Title: Prostaglandin G2

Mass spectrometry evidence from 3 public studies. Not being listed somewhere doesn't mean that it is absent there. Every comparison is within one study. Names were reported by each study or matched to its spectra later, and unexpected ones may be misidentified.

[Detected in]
* blood plasma (Homo sapiens): 1 study
* kidney (Mus musculus): 1 study
* lung (Mus musculus): 1 study
* skeletal muscle (tibialis anterior) (Mus musculus): 1 study
* skeletal muscle (upper arm) (Mus musculus): 1 study